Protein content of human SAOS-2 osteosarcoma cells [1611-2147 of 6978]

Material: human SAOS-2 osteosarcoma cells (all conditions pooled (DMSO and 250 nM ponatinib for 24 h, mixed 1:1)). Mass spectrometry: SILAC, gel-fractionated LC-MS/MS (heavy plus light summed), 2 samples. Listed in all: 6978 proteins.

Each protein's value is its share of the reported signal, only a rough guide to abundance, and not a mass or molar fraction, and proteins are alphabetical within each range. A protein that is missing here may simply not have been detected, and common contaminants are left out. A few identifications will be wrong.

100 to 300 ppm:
- ADRM1, Proteasomal ubiquitin receptor ADRM1
- ARFGAP1, ADP-ribosylation factor GTPase-activating protein 1
- ATP6V1C1, V-type proton ATPase subunit C 1
- CASP3, Caspase-3
- COPS8, COP9 signalosome complex subunit 8
- ERGIC3, Endoplasmic reticulum-Golgi intermediate compartment protein 3
- GATAD2B, Transcriptional repressor p66-beta
- GFUS, GDP-L-fucose synthase
- GLB1, Beta-galactosidase
- H2AC20/H2AC18/H2AC14/…, Histone H2A type 2-C
- HIBADH, 3-hydroxyisobutyrate dehydrogenase, mitochondrial
- IDH3B, Isocitrate dehydrogenase [NAD] subunit beta, mitochondrial
- LIN7C, Protein lin-7 homolog C
- LRRC8A, Volume-regulated anion channel subunit LRRC8A
- LRRC8E, Volume-regulated anion channel subunit LRRC8E
- LSG1, Large subunit GTPase 1 homolog
- MGST3, Glutathione S-transferase 3, mitochondrial
- MYCBP2, E3 ubiquitin-protein ligase MYCBP2
- MYL1/MYL3, Myosin light chain 1/3, skeletal muscle isoform
- NOSIP, Nitric oxide synthase-interacting protein
- OTUD7B, OTU domain-containing protein 7B
- PCYT1A, Choline-phosphate cytidylyltransferase A
- PHPT1, 14 kDa phosphohistidine phosphatase
- POGZ, Pogo transposable element with ZNF domain
- PPIL1, Peptidyl-prolyl cis-trans isomerase-like 1
- PPT1, Palmitoyl-protein thioesterase 1
- PRPF4, U4/U6 small nuclear ribonucleoprotein Prp4
- PSMG1, Proteasome assembly chaperone 1
- RALY, RNA-binding protein Raly
- RDH11, Retinol dehydrogenase 11
- RPS6KA3, Ribosomal protein S6 kinase alpha-3
- SF3A2, Splicing factor 3A subunit 2
- SH3BP4, SH3 domain-binding protein 4
- SH3GLB2, Endophilin-B2
- SMCHD1, Structural maintenance of chromosomes flexible hinge domain-containing protein 1
- SNRPA, U1 small nuclear ribonucleoprotein A
- SRPRA, Signal recognition particle receptor subunit alpha
- TGFB1, Transforming growth factor beta-1 proprotein
- TM9SF3, Transmembrane 9 superfamily member 3
- ZPR1, Zinc finger protein ZPR1

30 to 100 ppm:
- AAAS, Aladin
- AARS2, Alanine--tRNA ligase, mitochondrial
- ABCF2, ATP-binding cassette sub-family F member 2
- ABHD14B, Putative protein-lysine deacylase ABHD14B
- ACAP2, Arf-GAP with coiled-coil, ANK repeat and PH domain-containing protein 2
- ACSS2, Acetyl-coenzyme A synthetase, cytoplasmic
- ACYP1, Acylphosphatase-1
- ADAM10, Disintegrin and metalloproteinase domain-containing protein 10
- AFAP1, Actin filament-associated protein 1
- AFG2B, ATPase family gene 2 protein homolog B
- AHCYL1, S-adenosylhomocysteine hydrolase-like protein 1
- AKAP13, A-kinase anchor protein 13
- AKT1, RAC-alpha serine/threonine-protein kinase
- ALAD, Delta-aminolevulinic acid dehydratase
- ALDH3A2, Aldehyde dehydrogenase family 3 member A2
- ALDH4A1, Delta-1-pyrroline-5-carboxylate dehydrogenase, mitochondrial
- ANKRD52, Serine/threonine-protein phosphatase 6 regulatory ankyrin repeat subunit C
- ANO10, Anoctamin-10
- AP3M1, AP-3 complex subunit mu-1
- AQR, RNA helicase aquarius
- ARFIP1, Arfaptin-1
- ARHGEF18, Rho guanine nucleotide exchange factor 18
- ARID1A, AT-rich interactive domain-containing protein 1A
- ARL6IP1, ADP-ribosylation factor-like protein 6-interacting protein 1
- ARL6IP5, PRA1 family protein 3
- ARMC6, Armadillo repeat-containing protein 6
- ASAP1, Arf-GAP with SH3 domain, ANK repeat and PH domain-containing protein 1
- ATG16L1, Autophagy-related protein 16-1
- ATG7, Ubiquitin-like modifier-activating enzyme ATG7
- ATP5MG, ATP synthase F(0) complex subunit g, mitochondrial
- ATP6AP1, V-type proton ATPase subunit S1
- ATP6V0D1, V-type proton ATPase subunit d 1
- ATP6V1E1, V-type proton ATPase subunit E 1
- ATXN10, Ataxin-10
- BAZ1A, Bromodomain adjacent to zinc finger domain protein 1A
- BAZ1B, Tyrosine-protein kinase BAZ1B
- BCAR3, Breast cancer anti-estrogen resistance protein 3
- BCAT2, Branched-chain-amino-acid aminotransferase, mitochondrial
- BCL2L13, Bcl-2-like protein 13
- BID, BH3-interacting domain death agonist
- BLMH, Bleomycin hydrolase
- BOP1, Ribosome biogenesis protein BOP1
- BSDC1, BSD domain-containing protein 1
- BYSL, Bystin
- CAMK2D, Calcium/calmodulin-dependent protein kinase type II subunit delta
- CAPN7, Calpain-7
- CARM1, Histone-arginine methyltransferase CARM1
- CBX3, Chromobox protein homolog 3
- CC2D1A, Coiled-coil and C2 domain-containing protein 1A
- CCDC124, Coiled-coil domain-containing protein 124
- CCDC22, Coiled-coil domain-containing protein 22
- CCDC93, Coiled-coil domain-containing protein 93
- CD109, CD109 antigen
- CD47, Leukocyte surface antigen CD47
- CD63, CD63 antigen
- CDC42BPB, Serine/threonine-protein kinase MRCK beta
- CDC42EP1, Cdc42 effector protein 1
- CDK5, Cyclin-dependent kinase 5
- CDKN2AIP, CDKN2A-interacting protein
- CHAMP1, Chromosome alignment-maintaining phosphoprotein 1
- CHID1, Chitinase domain-containing protein 1
- CHMP1A, Charged multivesicular body protein 1a
- CHP1, Calcineurin B homologous protein 1
- CIAPIN1, Anamorsin
- CISD1, CDGSH iron-sulfur domain-containing protein 1
- CLNS1A, Methylosome subunit pICln
- CLPB, Mitochondrial disaggregase
- CLTB, Clathrin light chain B
- CNOT9, CCR4-NOT transcription complex subunit 9
- CNPY3, Protein canopy homolog 3
- CNPY4, Protein canopy homolog 4
- COL18A1, Collagen alpha-1(XVIII) chain
- COMMD2, COMM domain-containing protein 2
- COMMD3, COMM domain-containing protein 3
- CORO7, Coronin-7
- CPSF2, Cleavage and polyadenylation specificity factor subunit 2
- CPSF3, Cleavage and polyadenylation specificity factor subunit 3
- CRNKL1, Crooked neck-like protein 1
- CSTF3, Cleavage stimulation factor subunit 3
- CTBP1, C-terminal-binding protein 1
- CTR9, RNA polymerase-associated protein CTR9 homolog
- CTTNBP2NL, CTTNBP2 N-terminal-like protein
- CUL4A, Cullin-4A
- CZIB, CXXC motif containing zinc binding protein
- DAG1, Dystroglycan 1
- DCK, Deoxycytidine kinase
- DDI2, Protein DDI1 homolog 2
- DDRGK1, DDRGK domain-containing protein 1
- DDX18, ATP-dependent RNA helicase DDX18
- DDX20, Probable ATP-dependent RNA helicase DDX20
- DDX27, Probable ATP-dependent RNA helicase DDX27
- DDX39A, ATP-dependent RNA helicase DDX39A
- DDX47, Probable ATP-dependent RNA helicase DDX47
- DHRS4, Dehydrogenase/reductase SDR family member 4
- DHRS7, Dehydrogenase/reductase SDR family member 7
- DHX29, ATP-dependent RNA helicase DHX29
- DIS3L2, DIS3-like exonuclease 2
- DNAJC11, DnaJ homolog subfamily C member 11
- DNAJC9, DnaJ homolog subfamily C member 9
- DR1, Protein Dr1
- DRAP1, Dr1-associated corepressor
- DTX3L, E3 ubiquitin-protein ligase DTX3L
- DUSP23, Dual specificity protein phosphatase 23
- E7EPW1
- ECE1, Endothelin-converting enzyme 1
- EDEM3, ER degradation-enhancing alpha-mannosidase-like protein 3
- EIF1, Eukaryotic translation initiation factor 1
- EIF2AK4, eIF-2-alpha kinase GCN2
- EIF2B2, Translation initiation factor eIF2B subunit beta
- EIF4G3, Eukaryotic translation initiation factor 4 gamma 3
- EMC7, Endoplasmic reticulum membrane protein complex subunit 7
- EPDR1, Mammalian ependymin-related protein 1
- EPN1, Epsin-1
- ERC1, ELKS/Rab6-interacting/CAST family member 1
- ERLIN1, Erlin-1
- ERLIN2, Erlin-2
- EXOC1, Exocyst complex component 1
- EXOC3, Exocyst complex component 3
- EXOC5, Exocyst complex component 5
- EXOC6B, Exocyst complex component 6B
- EXOSC2, Exosome complex component RRP4
- EXOSC3, Exosome complex component RRP40
- EXOSC4, Exosome complex component RRP41
- EXOSC7, Exosome complex component RRP42
- FADS2, Acyl-CoA 6-desaturase
- FAM136A, Protein FAM136A
- FAM98B, Protein FAM98B
- FANCI, Fanconi anemia group I protein
- FAT1, Protocadherin Fat 1
- FBL, rRNA 2'-O-methyltransferase fibrillarin
- FKBP15, FK506-binding protein 15
- FKBP1A, Peptidyl-prolyl cis-trans isomerase FKBP1A
- FNDC3B, Fibronectin type III domain-containing protein 3B
- FNTA, Protein farnesyltransferase/geranylgeranyltransferase type-1 subunit alpha
- FOCAD, Focadhesin
- FUCA2, Plasma alpha-L-fucosidase
- FUNDC2, FUN14 domain-containing protein 2
- FXR1, RNA-binding protein FXR1
- GAK, Cyclin-G-associated kinase
- GALE, UDP-glucose 4-epimerase
- GBP1, Guanylate-binding protein 1
- GCLC, Glutamate--cysteine ligase catalytic subunit
- GEMIN4, Gem-associated protein 4
- GGCT, Gamma-glutamylcyclotransferase
- GGT7, Glutathione hydrolase 7
- GHITM, Growth hormone-inducible transmembrane protein
- GIGYF2, GRB10-interacting GYF protein 2
- GIPC1, PDZ domain-containing protein GIPC1
- GIT2, ARF GTPase-activating protein GIT2
- GLUL, Glutamine synthetase
- GNA11, Guanine nucleotide-binding protein subunit alpha-11
- GNAQ, Guanine nucleotide-binding protein G(q) subunit alpha
- GNE, Bifunctional UDP-N-acetylglucosamine 2-epimerase/N-acetylmannosamine kinase
- GNPDA1, Glucosamine-6-phosphate deaminase 1
- GPC1, Glypican-1
- GPC4, Glypican-4
- GPT2, Alanine aminotransferase 2
- GRPEL2, GrpE protein homolog 2, mitochondrial
- GSDME, Gasdermin-E
- GSN, Gelsolin
- GTF2F1, General transcription factor IIF subunit 1
- GTF3C2, General transcription factor 3C polypeptide 2
- GTF3C4, General transcription factor 3C polypeptide 4
- GTPBP1, GTP-binding protein 1
- GUK1, Guanylate kinase
- GUSB, Beta-glucuronidase
- GYG1, Glycogenin-1
- H1-10, Histone H1.10
- H3-3A/H3-4, Histone H3.3
- H6PD, GDH/6PGL endoplasmic bifunctional protein
- HAGH, Hydroxyacylglutathione hydrolase, mitochondrial
- HDGFL2, Hepatoma-derived growth factor-related protein 2
- HEBP2, Heme-binding protein 2
- HERC4, Probable E3 ubiquitin-protein ligase HERC4
- HEXA, Beta-hexosaminidase subunit alpha
- HGH1, Protein HGH1 homolog
- HINT2, Adenosine 5'-monophosphoramidase HINT2
- HMBS, Porphobilinogen deaminase
- HMGCL, Hydroxymethylglutaryl-CoA lyase, mitochondrial
- HMOX2, Heme oxygenase 2
- HNRNPDL, Heterogeneous nuclear ribonucleoprotein D-like
- HNRNPK, Heterogeneous nuclear ribonucleoprotein K
- HSPBP1, Hsp70-binding protein 1
- HTATIP2, Protein HTATIP2
- HTATSF1, 17S U2 SnRNP complex component HTATSF1
- HTRA2, Serine protease HTRA2, mitochondrial
- IAH1, Isoamyl acetate-hydrolyzing esterase 1 homolog
- IDH3A, Isocitrate dehydrogenase [NAD] subunit alpha, mitochondrial
- IDH3G, Isocitrate dehydrogenase [NAD] subunit gamma, mitochondrial
- IDI1, Isopentenyl-diphosphate Delta-isomerase 1
- IFI16, Gamma-interferon-inducible protein 16
- IFIT5, Interferon-induced protein with tetratricopeptide repeats 5
- IGSF8, Immunoglobulin superfamily member 8
- IKBIP, Inhibitor of nuclear factor kappa-B kinase-interacting protein
- IST1, IST1 homolog
- ITGA11, Integrin alpha-11
- JPT1, Jupiter microtubule associated homolog 1
- KIFBP, KIF-binding protein
- KLC2, Kinesin light chain 2
- KNTC1, Kinetochore-associated protein 1
- LAMB2, Laminin subunit beta-2
- LARP4, La-related protein 4
- LARS2, Leucine--tRNA ligase, mitochondrial
- LAS1L, Ribosomal biogenesis protein LAS1L
- LCLAT1, Lysocardiolipin acyltransferase 1
- LEMD3, Inner nuclear membrane protein Man1
- LIG3, DNA ligase 3
- LMCD1, LIM and cysteine-rich domains protein 1
- LMNA, Prelamin-A/C
- LNPK, Endoplasmic reticulum junction formation protein lunapark
- LRBA, Lipopolysaccharide-responsive and beige-like anchor protein
- LSM14A, Protein LSM14 homolog A
- LSM2, U6 snRNA-associated Sm-like protein LSm2
- LTN1, E3 ubiquitin-protein ligase listerin
- LUC7L3, Luc7-like protein 3
- LYPLAL1, Lysophospholipase-like protein 1
- MAGT1, Dolichyl-diphosphooligosaccharide--protein glycosyltransferase subunit MAGT1
- MAP2K2, Dual specificity mitogen-activated protein kinase kinase 2
- MAPRE3, Microtubule-associated protein RP/EB family member 3
- MAVS, Mitochondrial antiviral-signaling protein
- MBD3, Methyl-CpG-binding domain protein 3
- MCCC2, Methylcrotonoyl-CoA carboxylase beta chain, mitochondrial
- MDC1, Mediator of DNA damage checkpoint protein 1
- ME3, NADP-dependent malic enzyme, mitochondrial
- MEMO1, Protein MEMO1
- METTL1, tRNA (guanine-N(7)-)-methyltransferase
- MICAL2, [F-actin]-monooxygenase MICAL2
- MICALL1, MICAL-like protein 1
- MLEC, Malectin
- MOB1B/MOB1A, MOB kinase activator 1B
- MPDU1, Mannose-P-dolichol utilization defect 1 protein
- MPDZ, Multiple PDZ domain protein
- MPP1, 55 kDa erythrocyte membrane protein
- MRPL11, Large ribosomal subunit protein uL11m
- MRPL13, Large ribosomal subunit protein uL13m
- MRPL19, Large ribosomal subunit protein bL19m
- MRPL39, Large ribosomal subunit protein mL39
- MRPL44, Large ribosomal subunit protein mL44
- MRPL46, Large ribosomal subunit protein mL46
- MRPL47, Large ribosomal subunit protein uL29m
- MRTO4, mRNA turnover protein 4 homolog
- MTX1, Metaxin-1
- MVK, Mevalonate kinase
- MXRA7, Matrix-remodeling-associated protein 7
- MYG1, MYG1 exonuclease
- MYO18A, Unconventional myosin-XVIIIa
- NAA16, N-alpha-acetyltransferase 16, NatA auxiliary subunit
- NAA50, N-alpha-acetyltransferase 50
- NAPG, Gamma-soluble NSF attachment protein
- NCDN, Neurochondrin
- NDUFA10, NADH dehydrogenase [ubiquinone] 1 alpha subcomplex subunit 10, mitochondrial
- NDUFA12, NADH dehydrogenase [ubiquinone] 1 alpha subcomplex subunit 12
- NDUFA4, Cytochrome c oxidase subunit NDUFA4
- NDUFA5, NADH dehydrogenase [ubiquinone] 1 alpha subcomplex subunit 5
- NDUFA8, NADH dehydrogenase [ubiquinone] 1 alpha subcomplex subunit 8
- NDUFB5, NADH dehydrogenase [ubiquinone] 1 beta subcomplex subunit 5, mitochondrial
- NDUFC2/NDUFC2-KCTD14, NADH dehydrogenase [ubiquinone] 1 subunit C2
- NDUFV1, NADH dehydrogenase [ubiquinone] flavoprotein 1, mitochondrial
- NEDD4, E3 ubiquitin-protein ligase NEDD4
- NHLRC2, NHL repeat-containing protein 2
- NIBAN1, Protein Niban 1
- NIT1, Deaminated glutathione amidase
- NOP9, Nucleolar protein 9
- NPC2, NPC intracellular cholesterol transporter 2
- NPM3, Nucleoplasmin-3
- NQO1, NAD(P)H dehydrogenase [quinone] 1
- NQO2, Ribosyldihydronicotinamide dehydrogenase [quinone]
- NRP1, Neuropilin-1
- NRP2, Neuropilin-2
- NSFL1C, NSFL1 cofactor p47
- NT5C, 5'(3')-deoxyribonucleotidase, cytosolic type
- NT5DC2, 5'-nucleotidase domain-containing protein 2
- NT5DC3, 5'-nucleotidase domain-containing protein 3
- NUCB1, Nucleobindin-1
- NUP188, Nucleoporin NUP188
- NUP43, Nucleoporin Nup43
- NUP58, Nucleoporin p58/p45
- NXF1, Nuclear RNA export factor 1
- OGFOD1, Prolyl 3-hydroxylase OGFOD1
- OPTN, Optineurin
- ORC3, Origin recognition complex subunit 3
- OSBPL8, Oxysterol-binding protein-related protein 8
- OSTC, Oligosaccharyltransferase complex subunit OSTC
- OSTF1, Osteoclast-stimulating factor 1
- P3H4, Endoplasmic reticulum protein SC65
- P4HTM, Transmembrane prolyl 4-hydroxylase
- PACSIN3, Protein kinase C and casein kinase substrate in neurons protein 3
- PAPSS2, Bifunctional 3'-phosphoadenosine 5'-phosphosulfate synthase 2
- PARVA, Alpha-parvin
- PAWR, PRKC apoptosis WT1 regulator protein
- PBDC1, Protein PBDC1
- PBRM1, Protein polybromo-1
- PDCL3, Phosducin-like protein 3
- PDHX, Pyruvate dehydrogenase protein X component, mitochondrial
- PDXP, Chronophin
- PEF1, Peflin
- PEX11B, Peroxisomal membrane protein 11B
- PEX14, Peroxisomal membrane protein PEX14
- PFDN1, Prefoldin subunit 1
- PFDN6, Prefoldin subunit 6
- PGM2L1, Glucose 1,6-bisphosphate synthase
- PHACTR4, Phosphatase and actin regulator 4
- PHF8, Histone lysine demethylase PHF8
- PHLDB1, Pleckstrin homology-like domain family B member 1
- PI4K2A, Phosphatidylinositol 4-kinase type 2-alpha
- PI4KA, Phosphatidylinositol 4-kinase alpha
- PI4KB, Phosphatidylinositol 4-kinase beta
- PIGK, GPI-anchor transamidase
- PITHD1, PITH domain-containing protein 1
- PITPNA, Phosphatidylinositol transfer protein alpha isoform
- PLBD2, Putative phospholipase B-like 2
- PLCB3, 1-phosphatidylinositol 4,5-bisphosphate phosphodiesterase beta-3
- PLD3, 5'-3' exonuclease PLD3
- PLRG1, Pleiotropic regulator 1
- PLXNA3, Plexin-A3
- PM20D2, Xaa-Arg dipeptidase
- PMM2, Phosphomannomutase 2
- PMPCB, Mitochondrial-processing peptidase subunit beta
- POGLUT2, Protein O-glucosyltransferase 2
- POLDIP3, Polymerase delta-interacting protein 3
- POLR1A, DNA-directed RNA polymerase I subunit RPA1
- POLRMT, DNA-directed RNA polymerase, mitochondrial
- POP1, Ribonucleases P/MRP protein subunit POP1
- PPFIBP1, Liprin-beta-1
- PPIF, Peptidyl-prolyl cis-trans isomerase F, mitochondrial
- PPM1E, Protein phosphatase 1E
- PPM1F, Protein phosphatase 1F
- PPP1R10, Serine/threonine-protein phosphatase 1 regulatory subunit 10
- PPP1R2/PPP1R2B, Protein phosphatase inhibitor 2
- PPP1R8, Nuclear inhibitor of protein phosphatase 1
- PPP2R5C, Serine/threonine-protein phosphatase 2A 56 kDa regulatory subunit gamma isoform
- PPP4R3A, Serine/threonine-protein phosphatase 4 regulatory subunit 3A
- PPP4R3B, Serine/threonine-protein phosphatase 4 regulatory subunit 3B
- PRMT3, Protein arginine N-methyltransferase 3
- PRPF3, U4/U6 small nuclear ribonucleoprotein Prp3
- PRPS2, Ribose-phosphate pyrophosphokinase 2
- PRPSAP2, Phosphoribosyl pyrophosphate synthase-associated protein 2
- PRRC1, Protein PRRC1
- PSMB9, Proteasome subunit beta type-9
- PSMD10, 26S proteasome non-ATPase regulatory subunit 10
- PSMG2, Proteasome assembly chaperone 2
- PTGES2, Prostaglandin E synthase 2
- PTRHD1, Putative peptidyl-tRNA hydrolase PTRHD1
- PURB, Transcriptional regulator protein Pur-beta
- PVR, Poliovirus receptor
- PXMP2, Peroxisomal membrane protein 2
- PYCR3, Pyrroline-5-carboxylate reductase 3
- Q6ZSR9, Uncharacterized protein FLJ45252
- QDPR, Dihydropteridine reductase
- QSOX2, Sulfhydryl oxidase 2
- RAB34, Ras-related protein Rab-34
- RAB8A, Ras-related protein Rab-8A
- RABEP1, Rab GTPase-binding effector protein 1
- RABGGTA, Geranylgeranyl transferase type-2 subunit alpha
- RABGGTB, Geranylgeranyl transferase type-2 subunit beta
- RACGAP1, Rac GTPase-activating protein 1
- RBBP4, Histone-binding protein RBBP4
- RBM17, Splicing factor 45
- RBX1, E3 ubiquitin-protein ligase RBX1
- RDH14, Retinol dehydrogenase 14
- REXO2, Oligoribonuclease, mitochondrial
- RFC1, Replication factor C subunit 1
- RFC3, Replication factor C subunit 3
- RHOC, Rho-related GTP-binding protein RhoC
- RHOG, Rho-related GTP-binding protein RhoG
- RHOT2, Mitochondrial Rho GTPase 2
- RICTOR, Rapamycin-insensitive companion of mTOR
- RLIG1, RNA ligase 1
- RNF20, E3 ubiquitin-protein ligase BRE1A
- RPE, Ribulose-phosphate 3-epimerase
- RPS29, Small ribosomal subunit protein uS14
- RRAS, Ras-related protein R-Ras
- RRP1, Ribosomal RNA processing protein 1 homolog A
- RRP9, U3 small nucleolar RNA-interacting protein 2
- RTF1, RNA polymerase-associated protein RTF1 homolog
- RTN1, Reticulon-1
- RTTN, Rotatin
- SARS2, Serine--tRNA ligase, mitochondrial
- SCUBE1, Signal peptide, CUB and EGF-like domain-containing protein 1
- SEC23B, Protein transport protein Sec23B
- SEC24A, Protein transport protein Sec24A
- SEC24B, Protein transport protein Sec24B
- SEC24D, Protein transport protein Sec24D
- SEC62, Translocation protein SEC62
- SEPTIN8, Septin-8
- SERPINH1, Serpin H1
- SF3B4, Splicing factor 3B subunit 4
- SF3B6, Splicing factor 3B subunit 6
- SH3KBP1, SH3 domain-containing kinase-binding protein 1
- SHMT1, Serine hydroxymethyltransferase, cytosolic
- SIL1, Nucleotide exchange factor SIL1
- SKIC3, Superkiller complex protein 3
- SKIC8, Superkiller complex protein 8
- SLC12A2, Solute carrier family 12 member 2
- SLC12A4, Solute carrier family 12 member 4
- SLC16A1, Monocarboxylate transporter 1
- SLC1A4, Neutral amino acid transporter A
- SLC25A12, Electrogenic aspartate/glutamate antiporter SLC25A12, mitochondrial
- SLC27A4, Long-chain fatty acid transport protein 4
- SLC4A1AP, Kanadaptin
- SLC7A1, High affinity cationic amino acid transporter 1
- SLTM, SAFB-like transcription modulator
- SMARCA2, SWI/SNF-related matrix-associated actin-dependent regulator of chromatin subfamily A member 2
- SNRPB2, U2 small nuclear ribonucleoprotein B''
- SNRPG/SNRPGP15, Small nuclear ribonucleoprotein G
- SNTB1, Beta-1-syntrophin
- SNTB2, Beta-2-syntrophin
- SNX12, Sorting nexin-12
- SNX17, Sorting nexin-17
- SNX8, Sorting nexin-8
- SNX9, Sorting nexin-9
- SPANXB1/SPANXD/SPANXC, Sperm protein associated with the nucleus on the X chromosome B1
- SPARC, SPARC
- SPATS2L, SPATS2-like protein
- SPTBN1, Spectrin beta chain, non-erythrocytic 1
- SRPK2, SRSF protein kinase 2
- STAG2, Cohesin subunit SA-2
- STAM, Signal transducing adapter molecule 1
- STK24, Serine/threonine-protein kinase 24
- STOM, Stomatin
- STRIP1, Striatin-interacting protein 1
- STUB1, E3 ubiquitin-protein ligase CHIP
- STX7, Syntaxin-7
- STXBP3, Syntaxin-binding protein 3
- SUCLG2, Succinate--CoA ligase [GDP-forming] subunit beta, mitochondrial
- SUMF2, Inactive C-alpha-formylglycine-generating enzyme 2
- SYAP1, Synapse-associated protein 1
- SYPL1, Synaptophysin-like protein 1
- TAB1, TGF-beta-activated kinase 1 and MAP3K7-binding protein 1
- TACO1, Translational activator of cytochrome c oxidase 1
- TAOK1, Serine/threonine-protein kinase TAO1
- TAP1, Antigen peptide transporter 1
- TAP2, Antigen peptide transporter 2
- TBC1D17, TBC1 domain family member 17
- TBC1D4, TBC1 domain family member 4
- TBC1D9B, TBC1 domain family member 9B
- TBCE, Tubulin-specific chaperone E
- TBK1, Serine/threonine-protein kinase TBK1
- TFAM, Transcription factor A, mitochondrial
- THY1, Thy-1 membrane glycoprotein
- TIAM2, Rho guanine nucleotide exchange factor TIAM2
- TIMM50, Mitochondrial import inner membrane translocase subunit TIM50
- TM9SF4, Transmembrane 9 superfamily member 4
- TMEM14C, Transmembrane protein 14C
- TMEM245, Transmembrane protein 245
- TOLLIP, Toll-interacting protein
- TOMM22, Mitochondrial import receptor subunit TOM22 homolog
- TOMM40, Mitochondrial import receptor subunit TOM40 homolog
- TOR1A, Torsin-1A
- TPMT, Thiopurine S-methyltransferase
- TPP1, Tripeptidyl-peptidase 1
- TRIM2, Tripartite motif-containing protein 2
- TRIO, Triple functional domain protein
- TRIP13, Pachytene checkpoint protein 2 homolog
- TRNAU1AP, tRNA selenocysteine 1-associated protein 1
- TRNT1, CCA tRNA nucleotidyltransferase 1, mitochondrial
- TSG101, Tumor susceptibility gene 101 protein
- TSPO, Translocator protein
- TXN2, Thioredoxin, mitochondrial
- TXNDC17, Thioredoxin domain-containing protein 17
- TYMS, Thymidylate synthase
- UBE2C, Ubiquitin-conjugating enzyme E2 C
- UBE2Z, Ubiquitin-conjugating enzyme E2 Z
- UBE3A, Ubiquitin-protein ligase E3A
- UBQLN2, Ubiquilin-2
- UBQLN4, Ubiquilin-4
- UBXN7, UBX domain-containing protein 7
- UCHL5, Ubiquitin carboxyl-terminal hydrolase isozyme L5
- UFC1, Ubiquitin-fold modifier-conjugating enzyme 1
- UGGT2, UDP-glucose:glycoprotein glucosyltransferase 2
- UGP2, UTP--glucose-1-phosphate uridylyltransferase
- UQCR10, Cytochrome b-c1 complex subunit 9
- UQCRFS1/UQCRFS1P1, Cytochrome b-c1 complex subunit Rieske, mitochondrial
- UQCRQ, Cytochrome b-c1 complex subunit 8
- UROD, Uroporphyrinogen decarboxylase
- USP4, Ubiquitin carboxyl-terminal hydrolase 4
- VDAC3, Non-selective voltage-gated ion channel VDAC3
- VPS25, Vacuolar protein-sorting-associated protein 25
- VPS4B, Vacuolar protein sorting-associated protein 4B
- VPS51, Vacuolar protein sorting-associated protein 51 homolog
- VPS53, Vacuolar protein sorting-associated protein 53 homolog
- WASF2, Actin-binding protein WASF2
- WBP2, WW domain-binding protein 2
- WDFY1, WD repeat and FYVE domain-containing protein 1
- WDR18, WD repeat-containing protein 18
- WDR5, WD repeat-containing protein 5
- WFS1, Wolframin
- WRNIP1, ATPase WRNIP1
- XAB2, Pre-mRNA-splicing factor SYF1
- XRN1, 5'-3' exoribonuclease 1
- YBX1, Y-box-binding protein 1
- YBX3, Y-box-binding protein 3
- YKT6, Synaptobrevin homolog YKT6
- YTHDF2, YTH domain-containing family protein 2
- ZNF326, DBIRD complex subunit ZNF326
- ZNF622, Cytoplasmic 60S subunit biogenesis factor ZNF622
- ZNF638, Zinc finger protein 638